== Mdh1b, Putative malate dehydrogenase 1B in Mus musculus ==

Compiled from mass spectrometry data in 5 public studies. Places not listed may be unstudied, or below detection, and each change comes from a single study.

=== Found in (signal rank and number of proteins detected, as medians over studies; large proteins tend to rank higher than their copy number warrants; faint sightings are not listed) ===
sperm: rank 2000 of 4600 (2 studies, 2000 to 2100)
round spermatids: rank 3200 of 7000 (1 study)
testis: rank 3800 of 6800 (2 studies, 2700 to 5000)

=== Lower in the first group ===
Mov10l1 conditional knockout vs littermate control [testes of adult mice]: 2.1-fold (n=5)